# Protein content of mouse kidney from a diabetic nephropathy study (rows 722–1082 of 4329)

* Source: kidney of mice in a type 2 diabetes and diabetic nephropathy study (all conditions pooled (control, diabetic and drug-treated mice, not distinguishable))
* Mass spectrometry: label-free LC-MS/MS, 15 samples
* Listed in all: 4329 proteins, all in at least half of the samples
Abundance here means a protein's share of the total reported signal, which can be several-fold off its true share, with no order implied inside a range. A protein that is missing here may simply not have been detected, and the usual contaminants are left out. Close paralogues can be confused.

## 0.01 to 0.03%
Aadac (Arylacetamide deacetylase); Aars1 (Alanine--tRNA ligase, cytoplasmic); Acaa1b (3-ketoacyl-CoA thiolase B, peroxisomal); Ace (Angiotensin-converting enzyme); Acnat1 (Acyl-coenzyme A amino acid N-acyltransferase 1); Acot12 (Acetyl-coenzyme A thioesterase); Acot4 (Peroxisomal succinyl-coenzyme A thioesterase); Acsf2 (Medium-chain acyl-CoA ligase ACSF2, mitochondrial); Acsm1 (Acyl-coenzyme A synthetase ACSM1, mitochondrial); Acsm5 (Acyl-coenzyme A synthetase ACSM5, mitochondrial); Acss2 (Acetyl-coenzyme A synthetase, cytoplasmic); Actr1a (Alpha-centractin); Adk (Adenosine kinase); Afg3l2 (Mitochondrial inner membrane m-AAA protease component AFG3L2); Agps (Alkyldihydroxyacetonephosphate synthase, peroxisomal); Ahcyl2 (Putative adenosylhomocysteinase 3); Akr1b10 (aldose reductase); Alad (Delta-aminolevulinic acid dehydratase); Aldh3a2 (Aldehyde dehydrogenase family 3 member A2); Alpl (Alkaline phosphatase, tissue-nonspecific isozyme); Ambp (Protein AMBP); Anp32a (Acidic leucine-rich nuclear phosphoprotein 32 family member A); Anxa1 (Annexin A1); Anxa11 (Annexin A11); Anxa7 (Annexin A7); Ap2m1 (AP-2 complex subunit mu); Arhgap1 (Rho GTPase-activating protein 1).
Arhgdib (Rho GDP-dissociation inhibitor 2); Arpc1b (Actin-related protein 2/3 complex subunit 1B); Arpc3 (Actin-related protein 2/3 complex subunit 3); Asah1 (Acid ceramidase); Aspa (Aspartoacylase); Atic (Bifunctional purine biosynthesis protein ATIC); Atp11a (Phospholipid-transporting ATPase IH); Atp5f1e (ATP synthase F(1) complex subunit epsilon, mitochondrial); Atp5mf (ATP synthase F(0) complex subunit f, mitochondrial); Atp6v0a4 (V-type proton ATPase 116 kDa subunit a 4); Atp6v0d1 (V-type proton ATPase subunit d 1); Atp6v1b1 (V-type proton ATPase subunit B, kidney isoform); Auh (Methylglutaconyl-CoA hydratase, mitochondrial); Bax (Apoptosis regulator BAX); Bcap31 (B-cell receptor-associated protein 31); Bckdha (2-oxoisovalerate dehydrogenase subunit alpha, mitochondrial); Blvrb (Flavin reductase (NADPH)); Bsg (Basigin); C5 (Complement C5); Cald1 (Caldesmon 1); Calu (Calumenin); Capn1 (Calpain-1 catalytic subunit); Capza1 (F-actin-capping protein subunit alpha-1); Cavin1 (Caveolae-associated protein 1); Cct4 (T-complex protein 1 subunit delta); Cdh5 (Cadherin-5); Cfb (Complement factor B).
Cfp (Properdin); Cgref1 (Cell growth regulator with EF hand domain protein 1); Chil3 (Chitinase-like protein 3); Clic4 (Chloride intracellular channel protein 4); Cluh (Clustered mitochondria protein homolog); Cmbl (Carboxymethylenebutenolidase homolog); Coasy (Bifunctional coenzyme A synthase); Col15a1 (Collagen alpha-1(XV) chain); Comt (Catechol O-methyltransferase); Copb2 (Coatomer subunit beta'); Coq6 (Ubiquinone biosynthesis monooxygenase COQ6, mitochondrial); Coq9 (Ubiquinone biosynthesis protein COQ9, mitochondrial); Coro1b (Coronin-1B); Cotl1 (Coactosin-like protein); Cox7c (Cytochrome c oxidase subunit 7C, mitochondrial); Cpox (Oxygen-dependent coproporphyrinogen-III oxidase, mitochondrial); Cryab (Alpha-crystallin B chain); Csrp2 (Cysteine and glycine-rich protein 2); Cstb (Cystatin-B); Ctnnb1 (Catenin beta-1); Ctnnd1 (Catenin delta 1); Ctsa (Lysosomal protective protein); Ctsz (Cathepsin Z); Cyp2a4 (Cytochrome P450 2A4); Dab2 (Disabled homolog 2); Dctn1 (Dynactin subunit 1); Dctn2 (Dynactin subunit 2).
Dcxr (L-xylulose reductase); Ddb1 (DNA damage-binding protein 1); Ddost (Dolichyl-diphosphooligosaccharide--protein glycosyltransferase 48 kDa subunit); Ddx1 (ATP-dependent RNA helicase DDX1); Dhrs1 (Dehydrogenase/reductase SDR family member 1); Dhx15 (ATP-dependent RNA helicase DHX15); Dnaja3 (DnaJ homolog subfamily A member 3, mitochondrial); Dnajc13 (DnaJ heat shock protein family (Hsp40) member C13); Dnm1l (Dynamin-1-like protein); Dnm2 (Dynamin-2); Dnpep (Aspartyl aminopeptidase); Dpp3 (Dipeptidyl peptidase 3); Dpysl3 (Dihydropyrimidinase-related protein 3); Dusp3 (Dual specificity protein phosphatase 3); Dync1li1 (Cytoplasmic dynein 1 light intermediate chain 1); Eea1 (Early endosome antigen 1); Eef1b (Elongation factor 1-beta); Eef1d (Elongation factor 1-delta); Ehd2 (EH domain-containing protein 2); Eif2s3x (Eukaryotic translation initiation factor 2 subunit 3, X-linked); Eif3a (Eukaryotic translation initiation factor 3 subunit A); Eif3c (Eukaryotic translation initiation factor 3 subunit C); Eif3l (Eukaryotic translation initiation factor 3 subunit L); Elavl1 (ELAV-like protein 1); Eloc (Elongin-C); Eml2 (Echinoderm microtubule-associated protein-like 2); Entpd5 (Ectonucleoside triphosphate diphosphohydrolase 5).
Esyt1 (Extended synaptotagmin-1); Etf1 (Eukaryotic peptide chain release factor subunit 1); F2 (Prothrombin); Fahd1 (Oxaloacetate tautomerase FAHD1, mitochondrial); Fech (Ferrochelatase, mitochondrial); Fhl1 (Four and a half LIM domains protein 1); Fhl2 (Four and a half LIM domains protein 2); Fis1 (Mitochondrial fission 1 protein); Fkbp1a (Peptidyl-prolyl cis-trans isomerase FKBP1A); Fkbp3 (Peptidyl-prolyl cis-trans isomerase FKBP3); Fkbp4 (Peptidyl-prolyl cis-trans isomerase FKBP4); Fmo2 (Dimethylaniline monooxygenase [N-oxide-forming] 2); Fth1 (Ferritin heavy chain); Fus (RNA-binding protein FUS); G3bp1 (Ras GTPase-activating protein-binding protein 1); G6pdx (Glucose-6-phosphate 1-dehydrogenase X); Galm (Galactose mutarotase); Gars1 (Glycine--tRNA ligase); Gcat (2-amino-3-ketobutyrate coenzyme A ligase, mitochondrial); Gclm (Glutamate--cysteine ligase regulatory subunit); Gdi1 (Rab GDP dissociation inhibitor alpha); Glg1 (Golgi apparatus protein 1); Glo1 (Lactoylglutathione lyase); Glul (Glutamine synthetase); Gm2a (Ganglioside GM2 activator); Gnaq (Guanine nucleotide-binding protein G(q) subunit alpha); Gnas (Guanine nucleotide-binding protein G(s) subunit alpha isoforms short).
Gng12 (Guanine nucleotide-binding protein G(I)/G(S)/G(O) subunit gamma-12); Gnpda1 (Glucosamine-6-phosphate deaminase 1); Golga2 (Golgin subfamily A member 2); Grpel1 (GrpE protein homolog 1, mitochondrial); Gstm5 (Glutathione S-transferase Mu 5); Gsto1 (Glutathione S-transferase omega-1); Gvin1 (Interferon-induced very large GTPase 1); H1-5 (Histone H1.5); H2-Ab1 (H-2 class II histocompatibility antigen, A beta chain); H2az2/H2az1 (Histone H2A.V); HC (MAb 31C6 heavy chain); Hdlbp (Vigilin); Hexb (Beta-hexosaminidase subunit beta); Hint2 (Adenosine 5'-monophosphoramidase HINT2); Hnrnpa0 (Heterogeneous nuclear ribonucleoprotein A0); Hnrnpab (Heterogeneous nuclear ribonucleoprotein A/B); Hnrnpc (Heterogeneous nuclear ribonucleoproteins C1/C2); Hnrnpd (Heterogeneous nuclear ribonucleoprotein D0); Hnrnpf (Heterogeneous nuclear ribonucleoprotein F); Hnrnpm (Heterogeneous nuclear ribonucleoprotein M); Hnrnpul1 (Heterogeneous nuclear ribonucleoprotein U-like protein 1); Hnrnpul2 (Heterogeneous nuclear ribonucleoprotein U-like protein 2); Hp1bp3 (Heterochromatin protein 1-binding protein 3); Hsd11b2 (11-beta-hydroxysteroid dehydrogenase type 2); Hsd17b11 (Estradiol 17-beta-dehydrogenase 11); Hsd17b8 ((3R)-3-hydroxyacyl-CoA dehydrogenase); Hsd3b4/Hsd3b5 (NADPH-dependent 3-keto-steroid reductase Hsd3b4).
Hsdl2 (Hydroxysteroid dehydrogenase-like protein 2); Hspb1 (Heat shock protein beta-1); Igfbp7 (Insulin-like growth factor-binding protein 7); Ilf2 (Interleukin enhancer-binding factor 2); Impa1 (Inositol monophosphatase 1); Iqgap2 (Ras GTPase-activating-like protein IQGAP2); Irgm1 (Immunity-related GTPase family M protein 1); Itga1 (Integrin alpha-1); Itpr1 (Inositol 1,4,5-trisphosphate-gated calcium channel ITPR1); Kgd4 (Alpha-ketoglutarate dehydrogenase component 4); Klk1 (Kallikrein-1); Kpnb1 (Importin subunit beta-1); Kyat3 (Kynurenine--oxoglutarate transaminase 3); L2hgdh (L-2-hydroxyglutarate dehydrogenase, mitochondrial); Lactb (Serine beta-lactamase-like protein LACTB, mitochondrial); Lamp1 (Lysosome-associated membrane glycoprotein 1); Lars1 (Leucine--tRNA ligase, cytoplasmic); Lin7c (Protein lin-7 homolog C); Lmnb2 (Lamin-B2); Lpp (Lipoma-preferred partner homolog); Lrba (Lipopolysaccharide-responsive and beige-like anchor protein); Lrp1 (Prolow-density lipoprotein receptor-related protein 1); Lrpap1 (Alpha-2-macroglobulin receptor-associated protein); Lum (Lumican); Lyplal1 (Lysophospholipase-like protein 1); Macf1 (Microtubule-actin cross-linking factor 1, isoforms 1/2/3/4); Mapk1 (Mitogen-activated protein kinase 1).
Mat2a (S-adenosylmethionine synthase isoform type-2); Matr3 (Matrin-3); Mecr (Enoyl-[acyl-carrier-protein] reductase, mitochondrial); Mettl26 (Methyltransferase-like 26); Miox (Inositol oxygenase); Mlec (Malectin); Mlycd (Malonyl-CoA decarboxylase, mitochondrial); Mpst (3-mercaptopyruvate sulfurtransferase); Mrpl37 (Large ribosomal subunit protein mL37); Mtpn (Myotrophin); Mtx1 (Metaxin-1); Mtx2 (Metaxin-2); Myo18a (Unconventional myosin-XVIIIa); Myo1d (Unconventional myosin-Id); Naca (Nascent polypeptide-associated complex subunit alpha, muscle-specific form); Nadk2 (NAD(+) kinase); Napsa (Napsin-A); Nars1 (Asparagine--tRNA ligase, cytoplasmic); Naxe (NAD(P)H-hydrate epimerase); Nceh1 (Neutral cholesterol ester hydrolase 1); Ndufb4 (NADH dehydrogenase [ubiquinone] 1 beta subcomplex subunit 4); Ndufc2 (NADH dehydrogenase [ubiquinone] 1 subunit C2); Ndufs6 (NADH dehydrogenase [ubiquinone] iron-sulfur protein 6, mitochondrial); Ndufs8 (NADH dehydrogenase [ubiquinone] iron-sulfur protein 8, mitochondrial); Nfs1 (Cysteine desulfurase); Nipsnap1 (Protein NipSnap homolog 1); Nit1 (Deaminated glutathione amidase).
Nono (Non-POU domain-containing octamer-binding protein); Nop58 (Nucleolar protein 58); Npc2 (NPC intracellular cholesterol transporter 2); Npepps (Puromycin-sensitive aminopeptidase); Npl (N-acetylneuraminate lyase); Npm1 (Nucleophosmin); Nqo1 (NAD(P)H dehydrogenase [quinone] 1); Nsf (Vesicle-fusing ATPase); Numa1 (Nuclear mitotic apparatus protein 1); Ola1 (Obg-like ATPase 1); Otub1 (Ubiquitin thioesterase OTUB1); P01645 (Ig kappa chain V-V region HP 93G7); P06330 (Ig heavy chain V region AC38 205.12); Paics (Bifunctional phosphoribosylaminoimidazole carboxylase/phosphoribosylaminoimidazole succinocarboxamide synthetase); Parva (Alpha-parvin); Pcbd2 (Pterin-4-alpha-carbinolamine dehydratase 2); Pcyox1 (Prenylcysteine oxidase 1); Pdhx (Pyruvate dehydrogenase protein X component, mitochondrial); Pepd (Xaa-Pro dipeptidase); Pfkl (ATP-dependent 6-phosphofructokinase, liver type); Pfkp (ATP-dependent 6-phosphofructokinase, platelet type); Pgam2 (Phosphoglycerate mutase 2); Pgm2 (Phosphopentomutase); Pls1 (Plastin-1); Pmpcb (Mitochondrial-processing peptidase subunit beta); Ppa1 (Inorganic pyrophosphatase); Ppic (Peptidyl-prolyl cis-trans isomerase C).
Ppt1 (Palmitoyl-protein thioesterase 1); Prkcsh (Glucosidase 2 subunit beta); Prodh (Proline dehydrogenase 1, mitochondrial); Prpf8 (Pre-mRNA-processing-splicing factor 8); Prps2 (Ribose-phosphate pyrophosphokinase 2); Psma1 (Proteasome subunit alpha type-1); Psma3 (Proteasome subunit alpha type-3); Psma6 (Proteasome subunit alpha type-6); Psma7 (Proteasome subunit alpha type-7); Psmb1 (Proteasome subunit beta type-1); Psmb2 (Proteasome subunit beta type-2); Psmb4 (Proteasome subunit beta type-4); Psmc1 (26S proteasome regulatory subunit 4); Psmc3 (26S proteasome regulatory subunit 6A); Psmc4 (26S proteasome regulatory subunit 6B); Psmc5 (26S proteasome regulatory subunit 8); Psmc6 (26S proteasome regulatory subunit 10B); Psmd1 (26S proteasome non-ATPase regulatory subunit 1); Psmd3 (26S proteasome non-ATPase regulatory subunit 3); Psmd5 (26S proteasome non-ATPase regulatory subunit 5); Ptgr3 (Prostaglandin reductase-3); Qars1 (Glutamine--tRNA ligase); Qprt (Nicotinate-nucleotide pyrophosphorylase [carboxylating]); Rab2a/Rab2b (Ras-related protein Rab-2A); Rars1 (Arginine--tRNA ligase, cytoplasmic); Rbp1 (Retinol-binding protein 1); Ren1 (Renin-1).
Rhog (Rho-related GTP-binding protein RhoG); Rnpep (Aminopeptidase B); Rpl10/Rpl10l (Large ribosomal subunit protein uL16); Rpl11 (Large ribosomal subunit protein uL5); Rpl15 (Large ribosomal subunit protein eL15); Rpl18 (Large ribosomal subunit protein eL18); Rpl18a (Large ribosomal subunit protein eL20); Rpl22 (Large ribosomal subunit protein eL22); Rpl23 (Large ribosomal subunit protein uL14); Rpl23a (Large ribosomal subunit protein uL23); Rpl26 (Large ribosomal subunit protein uL24); Rpl27 (Large ribosomal subunit protein eL27); Rpl35 (Large ribosomal subunit protein uL29); Rpl9 (Large ribosomal subunit protein uL6); Rps12 (Small ribosomal subunit protein eS12); Rps13 (Small ribosomal subunit protein uS15); Rps15a (Small ribosomal subunit protein uS8); Rps16 (Small ribosomal subunit protein uS9); Rps17 (Small ribosomal subunit protein eS17); Rps19 (Small ribosomal subunit protein eS19); Rps21 (Small ribosomal subunit protein eS21); Rps25 (Small ribosomal subunit protein eS25); Rps7 (Small ribosomal subunit protein eS7); Rtn3 (Reticulon-3); S100a1 (Protein S100-A1); S100a10 (Protein S100-A10); S100a11 (Protein S100-A11).
Sacm1l (Phosphatidylinositol-3-phosphatase SAC1); Samhd1 (Deoxynucleoside triphosphate triphosphohydrolase SAMHD1); Sars1 (Serine--tRNA ligase, cytoplasmic); Sec23b (Protein transport protein Sec23B); Sec31a (Protein transport protein Sec31A); Septin11 (Septin-11); Septin2 (Septin-2); Serpina3n (Serine protease inhibitor A3N); Serpinc1 (Antithrombin-III); Set (Protein SET); Sf3b3 (Splicing factor 3B subunit 3); Slc22a12 (Solute carrier family 22 member 12); Slc22a2 (Solute carrier family 22 member 2); Slc25a1 (Tricarboxylate transport protein, mitochondrial); Slc3a2 (Amino acid transporter heavy chain SLC3A2); Slc4a1 (Band 3 anion transport protein); Slc5a2 (Sodium/glucose cotransporter 2); Snrnp200 (U5 small nuclear ribonucleoprotein 200 kDa helicase); Snrpd3 (Small nuclear ribonucleoprotein Sm D3); Snu13 (NHP2-like protein 1); Snx1 (Sorting nexin-1); Snx6 (Sorting nexin-6); Sptbn2 (Spectrin beta chain); Sri (Sorcin); Srsf1 (Serine/arginine-rich splicing factor 1); St13 (Hsc70-interacting protein); Stat1 (Signal transducer and activator of transcription 1).
Strap (Serine-threonine kinase receptor-associated protein); Stx7 (Syntaxin-7); Sugct (Succinyl-CoA:glutarate CoA-transferase); Syncrip (Heterogeneous nuclear ribonucleoprotein Q); Syne2 (Nesprin-2); Tardbp (TAR DNA-binding protein 43); Timm13 (Mitochondrial import inner membrane translocase subunit Tim13); Tmed10 (Transmembrane emp24 domain-containing protein 10); Tmt1a (Methyltransferase like 7A1); Tnc (Tenascin); Tomm70 (Mitochondrial import receptor subunit TOM70); Tpm2 (Tpm2 protein); Trim28 (Transcription intermediary factor 1-beta); Tspan8 (Tetraspanin-8); Tuba4a (Tubulin alpha-4A chain); Txndc17 (Thioredoxin domain-containing protein 17); Txndc5 (Thioredoxin domain-containing protein 5); Txnl1 (Thioredoxin-like protein 1); Txnrd1 (Thioredoxin reductase 1, cytoplasmic); Ube2l3 (Ubiquitin-conjugating enzyme E2 L3); Uggt1 (UDP-glucose:glycoprotein glucosyltransferase 1); Uqcrq (Cytochrome b-c1 complex subunit 8); Uroc1 (Urocanate hydratase); Uso1 (General vesicular transport factor p115); Utrn (Utrophin); Vapa (Vesicle-associated membrane protein-associated protein A); Vars1 (Valine--tRNA ligase).
Vat1 (Synaptic vesicle membrane protein VAT-1 homolog); Vps29 (Vacuolar protein sorting-associated protein 29); Vtn (Vitronectin); Vwa5a (von Willebrand factor A domain-containing protein 5A); Wars1 (Tryptophan--tRNA ligase, cytoplasmic); Xdh (Xanthine dehydrogenase/oxidase); Xpo1 (Exportin-1); Ybx1 (Y-box-binding protein 1); Yme1l1 (ATP-dependent zinc metalloprotease YME1L1); Ywhah (14-3-3 protein eta).